== LAP3 CYTOSOL_AP domain-containing protein, Cavia porcellus ==

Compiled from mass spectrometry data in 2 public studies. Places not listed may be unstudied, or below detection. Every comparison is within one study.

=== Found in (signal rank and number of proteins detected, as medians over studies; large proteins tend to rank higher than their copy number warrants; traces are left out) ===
- choroid	#100 of 6700 (1 study)
- sclera	#280 of 6100 (1 study)
- retina	#520 of 6600 (1 study)
- cochlea	#300 of 1300 (1 study)